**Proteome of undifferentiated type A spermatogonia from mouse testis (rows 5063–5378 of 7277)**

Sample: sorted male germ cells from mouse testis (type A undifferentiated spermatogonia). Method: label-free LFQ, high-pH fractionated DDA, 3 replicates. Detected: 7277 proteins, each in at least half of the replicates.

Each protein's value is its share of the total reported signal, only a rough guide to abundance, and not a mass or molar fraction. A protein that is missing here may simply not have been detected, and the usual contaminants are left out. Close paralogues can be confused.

| Gene name | Protein | Share (ppm) | Detected in |
| --- | --- | --- | --- |
| Dtnb | Dystrobrevin beta | 7.8 | 3/3 |
| Traf3ip1 | TRAF3-interacting protein 1 | 7.8 | 3/3 |
| Bmp2k | BMP-2-inducible protein kinase | 7.8 | 3/3 |
| Ttc3 | E3 ubiquitin-protein ligase TTC3 | 7.8 | 3/3 |
| Rrn3 | RNA polymerase I-specific transcription initiation factor RRN3 | 7.7 | 3/3 |
| Vps37b | Vacuolar protein sorting-associated protein 37B | 7.7 | 3/3 |
| Ctnna2 | Catenin alpha-2 | 7.7 | 3/3 |
| Cibar1 | CBY1-interacting BAR domain-containing protein 1 | 7.7 | 3/3 |
| Rtn1 | Reticulon-1 | 7.7 | 3/3 |
| Rac2 | Ras-related C3 botulinum toxin substrate 2 | 7.7 | 3/3 |
| Men1 | Menin | 7.7 | 3/3 |
| Kif18b | Kinesin-like protein KIF18B | 7.7 | 3/3 |
| Ttll4 | Tubulin monoglutamylase TTLL4 | 7.7 | 3/3 |
| Retreg3 | Reticulophagy regulator 3 | 7.7 | 3/3 |
| Moap1 | Modulator of apoptosis 1 | 7.7 | 3/3 |
| Mrps18b | Small ribosomal subunit protein mS40 | 7.7 | 3/3 |
| Ing3 | Inhibitor of growth protein 3 | 7.7 | 3/3 |
| Sqle | Squalene monooxygenase | 7.7 | 3/3 |
| Gdpgp1 | GDP-D-glucose phosphorylase 1 | 7.7 | 3/3 |
| Acsl4 | Long-chain-fatty-acid--CoA ligase 4 | 7.7 | 3/3 |
| Mvb12a | Multivesicular body subunit 12A | 7.7 | 3/3 |
| Sacs | Sacsin | 7.7 | 3/3 |
| Arhgap26 | Rho GTPase-activating protein 26 | 7.7 | 3/3 |
| Eef1akmt2 | EEF1A lysine methyltransferase 2 | 7.7 | 3/3 |
| Bspry | B box and SPRY domain-containing protein | 7.7 | 3/3 |
| Pusl1 | tRNA pseudouridine synthase-like 1 | 7.7 | 3/3 |
| Miga1 | Mitoguardin 1 | 7.7 | 3/3 |
| Mtch1 | Mitochondrial carrier homolog 1 | 7.7 | 3/3 |
| Pex26 | Peroxisome assembly protein 26 | 7.7 | 3/3 |
| Mgat1 | Alpha-1,3-mannosyl-glycoprotein 2-beta-N-acetylglucosaminyltransferase | 7.7 | 3/3 |
| Naf1 | H/ACA ribonucleoprotein complex non-core subunit NAF1 | 7.6 | 3/3 |
| Dhx34 | Probable ATP-dependent RNA helicase DHX34 | 7.6 | 3/3 |
| Dusp3 | Dual specificity protein phosphatase 3 | 7.6 | 3/3 |
| Hira | Protein HIRA | 7.6 | 3/3 |
| Sco1 | Protein SCO1 homolog, mitochondrial | 7.6 | 3/3 |
| Rasip1 | Ras-interacting protein 1 | 7.6 | 3/3 |
| Coq4 | Ubiquinone biosynthesis protein COQ4 homolog, mitochondrial | 7.6 | 3/3 |
| Rad51c | DNA repair protein RAD51 homolog 3 | 7.6 | 3/3 |
| Rabl2 | Rab-like protein 2A | 7.6 | 3/3 |
| Akirin2 | Akirin-2 | 7.6 | 3/3 |
| Otud6b | Deubiquitinase OTUD6B | 7.6 | 3/3 |
| Eml3 | Echinoderm microtubule-associated protein-like 3 | 7.6 | 3/3 |
| Lrsam1 | E3 ubiquitin-protein ligase LRSAM1 | 7.6 | 3/3 |
| Dtl | Denticleless protein homolog | 7.6 | 3/3 |
| Jade2 | E3 ubiquitin-protein ligase Jade-2 | 7.6 | 3/3 |
| Uck2 | Uridine-cytidine kinase 2 | 7.6 | 3/3 |
| Tpm2 | Tropomyosin beta chain | 7.6 | 3/3 |
| Cenpt | Centromere protein T | 7.6 | 3/3 |
| Stau2 | Double-stranded RNA-binding protein Staufen homolog 2 | 7.5 | 3/3 |
| Rad1 | Cell cycle checkpoint protein RAD1 | 7.5 | 3/3 |
| Zmym5 | Zinc finger MYM-type protein 5 | 7.5 | 3/3 |
| Trmu | Mitochondrial tRNA-specific 2-thiouridylase 1 | 7.5 | 3/3 |
| Wdr59 | GATOR2 complex protein WDR59 | 7.5 | 3/3 |
| Drap1 | Dr1-associated corepressor | 7.5 | 3/3 |
| Xlr | X-linked lymphocyte-regulated protein PM1 | 7.5 | 3/3 |
| Dmac2l | ATP synthase subunit s, mitochondrial | 7.5 | 3/3 |
| Ifi30 | Gamma-interferon-inducible lysosomal thiol reductase | 7.5 | 3/3 |
| Dnajb4 | DnaJ homolog subfamily B member 4 | 7.5 | 3/3 |
| Mapre2 | Microtubule-associated protein RP/EB family member 2 | 7.5 | 3/3 |
| Slc25a35 | Solute carrier family 25 member 35 | 7.5 | 3/3 |
| Klhdc10 | Kelch domain-containing protein 10 | 7.5 | 3/3 |
| Abhd4 | (Lyso)-N-acylphosphatidylethanolamine lipase | 7.5 | 3/3 |
| Pcgf2/Bmi1 | Polycomb group RING finger protein 2 | 7.5 | 3/3 |
| Galnt12 | Polypeptide N-acetylgalactosaminyltransferase 12 | 7.4 | 3/3 |
| Nanos3 | Nanos homolog 3 | 7.4 | 3/3 |
| Hacd2 | Very-long-chain (3R)-3-hydroxyacyl-CoA dehydratase 2 | 7.4 | 3/3 |
| Cic | Protein capicua homolog | 7.4 | 3/3 |
| Arhgap19 | Rho GTPase-activating protein 19 | 7.4 | 3/3 |
| Nt5c | 5'(3')-deoxyribonucleotidase, cytosolic type | 7.4 | 3/3 |
| Wipi1 | WD repeat domain phosphoinositide-interacting protein 1 | 7.4 | 3/3 |
| Tmem19 | Transmembrane protein 19 | 7.4 | 3/3 |
| Cdca7l | Cell division cycle-associated 7-like protein | 7.4 | 3/3 |
| Cir1 | Corepressor interacting with RBPJ 1 | 7.4 | 3/3 |
| Sfxn1 | Sideroflexin-1 | 7.4 | 3/3 |
| Gatb | Glutamyl-tRNA(Gln) amidotransferase subunit B, mitochondrial | 7.4 | 3/3 |
| Sp1 | Transcription factor Sp1 | 7.4 | 3/3 |
| Dstyk | Dual serine/threonine and tyrosine protein kinase | 7.4 | 3/3 |
| Actr6 | Actin-related protein 6 | 7.4 | 3/3 |
| Ahsa2 | Activator of 90 kDa heat shock protein ATPase homolog 2 | 7.4 | 3/3 |
| Med19 | Mediator of RNA polymerase II transcription subunit 19 | 7.4 | 3/3 |
| Aplp2 | Amyloid beta precursor like protein 2 | 7.4 | 3/3 |
| Mtg1 | Mitochondrial ribosome-associated GTPase 1 | 7.4 | 3/3 |
| Tcea2 | Transcription elongation factor A protein 2 | 7.4 | 3/3 |
| Cfap206 | Cilia- and flagella-associated protein 206 | 7.4 | 3/3 |
| Ccdc73 | Coiled-coil domain-containing protein 73 | 7.4 | 3/3 |
| Cep152 | Centrosomal protein of 152 kDa | 7.4 | 3/3 |
| Syn1 | Synapsin-1 | 7.3 | 3/3 |
| Uaca | Uveal autoantigen with coiled-coil domains and ankyrin repeats | 7.3 | 3/3 |
| Cyfip2 | Cytoplasmic FMR1-interacting protein 2 | 7.3 | 3/3 |
| Aga | N(4)-(beta-N-acetylglucosaminyl)-L-asparaginase | 7.3 | 3/3 |
| Trmo | tRNA (adenine(37)-N6)-methyltransferase | 7.3 | 3/3 |
| Pts | 6-pyruvoyl tetrahydrobiopterin synthase | 7.3 | 3/3 |
| Naa38 | N-alpha-acetyltransferase 38, NatC auxiliary subunit | 7.3 | 3/3 |
| Bank1 | B-cell scaffold protein with ankyrin repeats | 7.3 | 3/3 |
| Gla | Alpha-galactosidase A | 7.3 | 3/3 |
| Homez | Homeobox and leucine zipper protein Homez | 7.3 | 3/3 |
| Kansl1 | KAT8 regulatory NSL complex subunit 1 | 7.3 | 3/3 |
| Cdh3 | Cadherin-3 | 7.3 | 3/3 |
| Cenpq | Centromere protein Q | 7.3 | 3/3 |
| Topaz1 | Protein TOPAZ1 | 7.3 | 3/3 |
| Znf22 | Zinc finger protein 22 | 7.3 | 3/3 |
| Ccnl2 | Cyclin-L2 | 7.2 | 3/3 |
| Pla2g15 | Lysosomal phospholipase A and acyltransferase | 7.2 | 3/3 |
| Echdc2 | Enoyl-CoA hydratase domain-containing protein 2, mitochondrial | 7.2 | 3/3 |
| Ramac | RNA guanine-N7 methyltransferase activating subunit | 7.2 | 3/3 |
| Scnm1 | Sodium channel modifier 1 | 7.2 | 3/3 |
| Stat2 | Signal transducer and activator of transcription 2 | 7.2 | 3/3 |
| Lias | Lipoyl synthase, mitochondrial | 7.2 | 3/3 |
| Renbp | N-acylglucosamine 2-epimerase | 7.2 | 3/3 |
| Slc25a22 | Mitochondrial glutamate carrier 1 | 7.2 | 3/3 |
| Cntrob | Centrobin | 7.2 | 3/3 |
| Adam17 | Disintegrin and metalloproteinase domain-containing protein 17 | 7.2 | 3/3 |
| Alg13 | UDP-N-acetylglucosamine transferase subunit ALG13 | 7.2 | 3/3 |
| Ift46 | Intraflagellar transport protein 46 homolog | 7.2 | 3/3 |
| Gnao1 | Guanine nucleotide-binding protein G(o) subunit alpha | 7.2 | 3/3 |
| Cep295 | Centrosomal protein of 295 kDa | 7.2 | 3/3 |
| Q8R3Y5 | Uncharacterized protein C19orf47 homolog | 7.2 | 3/3 |
| Selenoo | Protein adenylyltransferase SelO, mitochondrial | 7.2 | 3/3 |
| Parp9 | Protein mono-ADP-ribosyltransferase PARP9 | 7.2 | 3/3 |
| Rcbtb1 | RCC1 and BTB domain-containing protein 1 | 7.2 | 3/3 |
| Q9D9H8 | Mitochondrial protein C2orf69 homolog | 7.2 | 3/3 |
| Cep164 | Centrosomal protein of 164 kDa | 7.2 | 3/3 |
| Tbpl1 | TATA box-binding protein-like 1 | 7.1 | 3/3 |
| Tti2 | TELO2-interacting protein 2 | 7.1 | 3/3 |
| Glrx | Glutaredoxin-1 | 7.1 | 3/3 |
| Ppp1r35 | Protein phosphatase 1 regulatory subunit 35 | 7.1 | 3/3 |
| Fntb | Protein farnesyltransferase subunit beta | 7.1 | 3/3 |
| B3glct | Beta-1,3-glucosyltransferase | 7.1 | 3/3 |
| Creg1 | Protein CREG1 | 7.1 | 3/3 |
| Mea1 | Male-enhanced antigen 1 | 7.1 | 3/3 |
| Mycbpap | MYCBP-associated protein | 7.1 | 3/3 |
| Cfap44 | Cilia- and flagella-associated protein 44 | 7.1 | 2/3 |
| Alkbh3 | Alpha-ketoglutarate-dependent dioxygenase alkB homolog 3 | 7.1 | 3/3 |
| Tmem222 | Transmembrane protein 222 | 7.1 | 3/3 |
| Itgb2 | Integrin beta-2 | 7.1 | 3/3 |
| Rab11fip2 | Rab11 family-interacting protein 2 | 7.1 | 3/3 |
| Cbx2 | Chromobox protein homolog 2 | 7.1 | 3/3 |
| Timm10b | Mitochondrial import inner membrane translocase subunit Tim10 B | 7.1 | 3/3 |
| Vamp7 | Vesicle-associated membrane protein 7 | 7.1 | 3/3 |
| Rad51ap1 | RAD51-associated protein 1 | 7.1 | 3/3 |
| Nktr | NK-tumor recognition protein | 7.1 | 3/3 |
| Trim36 | E3 ubiquitin-protein ligase Trim36 | 7.1 | 3/3 |
| Bcl9l | B-cell CLL/lymphoma 9-like protein | 7 | 3/3 |
| Rint1 | RAD50-interacting protein 1 | 7 | 3/3 |
| Med30 | Mediator of RNA polymerase II transcription subunit 30 | 7 | 3/3 |
| Hint3 | Adenosine 5'-monophosphoramidase HINT3 | 7 | 3/3 |
| Tmem97 | Sigma intracellular receptor 2 | 7 | 3/3 |
| Q5XFZ0 | UPF0711 protein C18orf21 homolog | 7 | 3/3 |
| Cma1 | Chymase | 7 | 3/3 |
| Papss2 | Bifunctional 3'-phosphoadenosine 5'-phosphosulfate synthase 2 | 7 | 3/3 |
| Rcsd1 | CapZ-interacting protein | 7 | 3/3 |
| Map3k20 | Mitogen-activated protein kinase kinase kinase 20 | 7 | 3/3 |
| Aebp2 | Zinc finger protein AEBP2 | 6.9 | 3/3 |
| Ankrd46 | Ankyrin repeat domain-containing protein 46 | 6.9 | 3/3 |
| Oxnad1 | Oxidoreductase NAD-binding domain-containing protein 1 | 6.9 | 3/3 |
| Endog | Endonuclease G, mitochondrial | 6.9 | 3/3 |
| Tmem30a | Cell cycle control protein 50A | 6.9 | 3/3 |
| Smyd2 | N-lysine methyltransferase SMYD2 | 6.9 | 3/3 |
| Sorbs3 | Vinexin | 6.9 | 3/3 |
| Stx8 | Syntaxin-8 | 6.9 | 3/3 |
| Fndc3a | Fibronectin type-III domain-containing protein 3A | 6.9 | 3/3 |
| Cdca5 | Sororin | 6.9 | 3/3 |
| Afap1l2 | Actin filament-associated protein 1-like 2 | 6.9 | 3/3 |
| Ormdl2 | ORM1-like protein 2 | 6.9 | 3/3 |
| Klhl11 | Kelch-like protein 11 | 6.9 | 3/3 |
| Pdzrn3 | E3 ubiquitin-protein ligase PDZRN3 | 6.8 | 3/3 |
| Fbxl20 | F-box/LRR-repeat protein 20 | 6.8 | 3/3 |
| Natd1 | Protein NATD1 | 6.8 | 3/3 |
| Gorab | RAB6-interacting golgin | 6.8 | 3/3 |
| Tada3 | Transcriptional adapter 3 | 6.8 | 3/3 |
| Mafg | Transcription factor MafG | 6.8 | 3/3 |
| Nr2c2ap | Nuclear receptor 2C2-associated protein | 6.8 | 3/3 |
| Dlgap4 | Disks large-associated protein 4 | 6.8 | 3/3 |
| Recql5 | ATP-dependent DNA helicase Q5 | 6.8 | 3/3 |
| Tjap1 | Tight junction-associated protein 1 | 6.8 | 3/3 |
| Clcn7 | H(+)/Cl(-) exchange transporter 7 | 6.8 | 3/3 |
| Pex10 | Peroxisome biogenesis factor 10 | 6.8 | 3/3 |
| Tmem9b | Transmembrane protein 9B | 6.8 | 3/3 |
| Nhlrc3 | NHL repeat-containing protein 3 | 6.8 | 3/3 |
| Man1a2 | Mannosyl-oligosaccharide 1,2-alpha-mannosidase IB | 6.8 | 3/3 |
| Csnk1g3 | Casein kinase I isoform gamma-3 | 6.8 | 3/3 |
| Taf1b | TATA box-binding protein-associated factor RNA polymerase I subunit B | 6.8 | 3/3 |
| Pomt2 | Protein O-mannosyl-transferase 2 | 6.8 | 3/3 |
| Cep76 | Centrosomal protein of 76 kDa | 6.7 | 3/3 |
| Id4 | DNA-binding protein inhibitor ID-4 | 6.7 | 3/3 |
| Ercc8 | DNA excision repair protein ERCC-8 | 6.7 | 3/3 |
| Pld4 | 5'-3' exonuclease PLD4 | 6.7 | 3/3 |
| Pex12 | Peroxisome assembly protein 12 | 6.7 | 3/3 |
| Rnf138 | E3 ubiquitin-protein ligase RNF138 | 6.7 | 3/3 |
| Eef1akmt1 | EEF1A lysine methyltransferase 1 | 6.7 | 3/3 |
| Tsen15 | tRNA-splicing endonuclease subunit Sen15 | 6.7 | 3/3 |
| Inpp4a | Inositol polyphosphate-4-phosphatase type I A | 6.7 | 3/3 |
| Mrc1 | Macrophage mannose receptor 1 | 6.7 | 3/3 |
| Myl4 | Myosin light chain 4 | 6.7 | 3/3 |
| Prkx | cAMP-dependent protein kinase catalytic subunit PRKX | 6.7 | 3/3 |
| Traf2 | TNF receptor-associated factor 2 | 6.7 | 3/3 |
| Fxn | Frataxin, mitochondrial | 6.7 | 3/3 |
| Zc3hav1l | Zinc finger CCCH-type antiviral protein 1-like | 6.7 | 3/3 |
| Rab36 | Ras-related protein Rab-36 | 6.7 | 3/3 |
| Lamtor2 | Ragulator complex protein LAMTOR2 | 6.6 | 3/3 |
| Shprh | E3 ubiquitin-protein ligase SHPRH | 6.6 | 3/3 |
| Cd63 | CD63 antigen | 6.6 | 3/3 |
| Eml1 | Echinoderm microtubule-associated protein-like 1 | 6.6 | 3/3 |
| Mzt2 | Mitotic-spindle organizing protein 2 | 6.6 | 3/3 |
| Trap1a | Tumor rejection antigen P815A | 6.6 | 3/3 |
| Ppcs | Phosphopantothenate--cysteine ligase | 6.6 | 3/3 |
| Slc39a11 | Zinc transporter ZIP11 | 6.6 | 3/3 |
| Pcyox1l | Prenylcysteine oxidase 1-like | 6.6 | 3/3 |
| Golga7 | Golgin subfamily A member 7 | 6.6 | 3/3 |
| Sqor | Sulfide:quinone oxidoreductase, mitochondrial | 6.6 | 3/3 |
| S100a9 | Protein S100-A9 | 6.6 | 3/3 |
| Taf1a | TATA box-binding protein-associated factor RNA polymerase I subunit A | 6.6 | 3/3 |
| Inip | SOSS complex subunit C | 6.6 | 3/3 |
| Sgsm3 | Small G protein signaling modulator 3 | 6.6 | 3/3 |
| Slc44a2 | Choline transporter-like protein 2 | 6.6 | 3/3 |
| Gpsm2 | G-protein-signaling modulator 2 | 6.5 | 3/3 |
| Wasf2 | Actin-binding protein WASF2 | 6.5 | 3/3 |
| Nudt19 | Acyl-coenzyme A diphosphatase NUDT19 | 6.5 | 3/3 |
| Kbtbd4 | Kelch repeat and BTB domain-containing protein 4 | 6.5 | 3/3 |
| Timm17a | Mitochondrial import inner membrane translocase subunit Tim17-A | 6.5 | 3/3 |
| Rgs22 | Regulator of G-protein signaling 22 | 6.5 | 3/3 |
| Nenf | Neudesin | 6.5 | 3/3 |
| Pkd2 | Polycystin-2 | 6.5 | 3/3 |
| Tipin | TIMELESS-interacting protein | 6.5 | 3/3 |
| Znf532 | Zinc finger protein 532 | 6.5 | 3/3 |
| Hrob | Homologous recombination OB-fold protein | 6.5 | 3/3 |
| Thg1l | Probable tRNA(His) guanylyltransferase | 6.5 | 3/3 |
| Otud5 | OTU domain-containing protein 5 | 6.5 | 3/3 |
| Tp53bp2 | Apoptosis-stimulating of p53 protein 2 | 6.5 | 3/3 |
| Hormad1 | HORMA domain-containing protein 1 | 6.5 | 3/3 |
| Traip | E3 ubiquitin-protein ligase TRAIP | 6.5 | 3/3 |
| Rnf181 | E3 ubiquitin-protein ligase RNF181 | 6.5 | 3/3 |
| B3galt6 | Beta-1,3-galactosyltransferase 6 | 6.4 | 3/3 |
| Sp3 | Transcription factor Sp3 | 6.4 | 3/3 |
| Rimbp3 | RIMS-binding protein 3 | 6.4 | 3/3 |
| Prkd2 | Serine/threonine-protein kinase D2 | 6.4 | 3/3 |
| Nprl3 | GATOR1 complex protein NPRL3 | 6.4 | 3/3 |
| Cluap1 | Clusterin-associated protein 1 | 6.4 | 3/3 |
| Caap1 | Caspase activity and apoptosis inhibitor 1 | 6.4 | 3/3 |
| Rftn1 | Raftlin | 6.4 | 3/3 |
| Tanc2 | Protein TANC2 | 6.4 | 3/3 |
| Pitpnm1 | Membrane-associated phosphatidylinositol transfer protein 1 | 6.4 | 3/3 |
| Cask | Peripheral plasma membrane protein CASK | 6.4 | 3/3 |
| Sparc | SPARC | 6.4 | 3/3 |
| Cbx8 | Chromobox protein homolog 8 | 6.4 | 3/3 |
| Kansl2 | KAT8 regulatory NSL complex subunit 2 | 6.4 | 3/3 |
| Sufu | Suppressor of fused homolog | 6.4 | 3/3 |
| Tmem260 | Protein O-mannosyl-transferase TMEM260 | 6.4 | 3/3 |
| Wwox | WW domain-containing oxidoreductase | 6.4 | 3/3 |
| Fbxl12 | F-box/LRR-repeat protein 12 | 6.4 | 3/3 |
| Lrrc8a | Volume-regulated anion channel subunit LRRC8A | 6.4 | 3/3 |
| Taf1c | TATA box-binding protein-associated factor RNA polymerase I subunit C | 6.4 | 3/3 |
| Tnip1 | TNFAIP3-interacting protein 1 | 6.4 | 3/3 |
| Cdk5rap1 | Mitochondrial tRNA methylthiotransferase CDK5RAP1 | 6.4 | 3/3 |
| Phf8 | Histone lysine demethylase PHF8 | 6.4 | 3/3 |
| Tbc1d24 | TBC1 domain family member 24 | 6.4 | 3/3 |
| Pgpep1 | Pyroglutamyl-peptidase 1 | 6.3 | 3/3 |
| Pan3 | PAN2-PAN3 deadenylation complex subunit Pan3 | 6.3 | 3/3 |
| Ccdc50 | Coiled-coil domain-containing protein 50 | 6.3 | 3/3 |
| Gsdmd | Gasdermin-D | 6.3 | 3/3 |
| Abhd6 | Monoacylglycerol lipase ABHD6 | 6.3 | 3/3 |
| Tspyl5 | Testis-specific Y-encoded-like protein 5 | 6.3 | 3/3 |
| Hdac8 | Histone deacetylase 8 | 6.3 | 3/3 |
| Slc7a6 | Y+L amino acid transporter 2 | 6.3 | 3/3 |
| Pinx1 | PIN2/TERF1-interacting telomerase inhibitor 1 | 6.3 | 3/3 |
| Peg3 | Paternally-expressed gene 3 protein | 6.3 | 3/3 |
| Sts | Steryl-sulfatase | 6.3 | 3/3 |
| Ttc17 | Tetratricopeptide repeat protein 17 | 6.3 | 3/3 |
| Itga1 | Integrin alpha-1 | 6.3 | 3/3 |
| Emb | Embigin | 6.3 | 3/3 |
| Eef2k | Eukaryotic elongation factor 2 kinase | 6.3 | 3/3 |
| Phyhipl | Phytanoyl-CoA hydroxylase-interacting protein-like | 6.3 | 3/3 |
| Shroom3 | Protein Shroom3 | 6.3 | 3/3 |
| Q8K039 | Uncharacterized protein KIAA1143 homolog | 6.3 | 3/3 |
| Fhl2 | Four and a half LIM domains protein 2 | 6.3 | 3/3 |
| Adck5 | Uncharacterized aarF domain-containing protein kinase 5 | 6.2 | 3/3 |
| Pdcl | Phosducin-like protein | 6.2 | 3/3 |
| Mtmr10 | Myotubularin-related protein 10 | 6.2 | 3/3 |
| Tapbp | Tapasin | 6.2 | 3/3 |
| Golt1b | Vesicle transport protein GOT1B | 6.2 | 3/3 |
| Palm | Paralemmin-1 | 6.2 | 3/3 |
| Prr11 | Proline-rich protein 11 | 6.2 | 3/3 |
| Spop | Speckle-type POZ protein | 6.2 | 3/3 |
| Pacs2 | Phosphofurin acidic cluster sorting protein 2 | 6.2 | 3/3 |
| Fbxo10 | F-box only protein 10 | 6.2 | 3/3 |
| Knl1 | Outer kinetochore KNL1 complex subunit KNL1 | 6.2 | 3/3 |
| Cenpn | Centromere protein N | 6.2 | 3/3 |
| Phykpl | 5-phosphohydroxy-L-lysine phospho-lyase | 6.2 | 3/3 |
| Gna12 | Guanine nucleotide-binding protein subunit alpha-12 | 6.2 | 3/3 |
| Mef2d | Myocyte-specific enhancer factor 2D | 6.2 | 3/3 |
| Galnt10 | Polypeptide N-acetylgalactosaminyltransferase 10 | 6.2 | 3/3 |
| Gne | Bifunctional UDP-N-acetylglucosamine 2-epimerase/N-acetylmannosamine kinase | 6.1 | 3/3 |
| Coq8b | Atypical kinase COQ8B, mitochondrial | 6.1 | 3/3 |
| Gpr107 | Protein GPR107 | 6.1 | 3/3 |
| Ppp1r12b | Protein phosphatase 1 regulatory subunit 12B | 6.1 | 3/3 |
| Zfp292 | Zinc finger protein 292 | 6.1 | 3/3 |
| Rab11fip4 | Rab11 family-interacting protein 4 | 6.1 | 3/3 |
| Timmdc1 | Complex I assembly factor TIMMDC1, mitochondrial | 6.1 | 3/3 |
| Sgf29 | SAGA-associated factor 29 | 6.1 | 3/3 |
| Efr3a | Protein EFR3 homolog A | 6.1 | 3/3 |
| Stx4 | Syntaxin-4 | 6.1 | 3/3 |
| Mcl1 | Induced myeloid leukemia cell differentiation protein Mcl-1 homolog | 6.1 | 3/3 |
| Mms22l | Protein MMS22-like | 6.1 | 3/3 |
| Dock8 | Dedicator of cytokinesis protein 8 | 6.1 | 3/3 |
| Fam76a | Protein FAM76A | 6.1 | 3/3 |
| Tbc1d8 | TBC1 domain family member 8 | 6 | 3/3 |
| Scamp5 | Secretory carrier-associated membrane protein 5 | 6 | 3/3 |
| Tor1aip2 | Torsin-1A-interacting protein 2 | 6 | 3/3 |
| Bcl9 | B-cell CLL/lymphoma 9 protein | 6 | 3/3 |
| Fchsd2 | F-BAR and double SH3 domains protein 2 | 6 | 3/3 |
| Rab28 | Ras-related protein Rab-28 | 6 | 3/3 |
| Plgrkt | Plasminogen receptor (KT) | 6 | 3/3 |
| Sytl4 | Synaptotagmin-like protein 4 | 6 | 3/3 |
| Ankrd49 | Ankyrin repeat domain-containing protein 49 | 6 | 3/3 |
| Klhl25 | Kelch-like protein 25 | 6 | 3/3 |
| Tacc1 | Transforming acidic coiled-coil-containing protein 1 | 6 | 3/3 |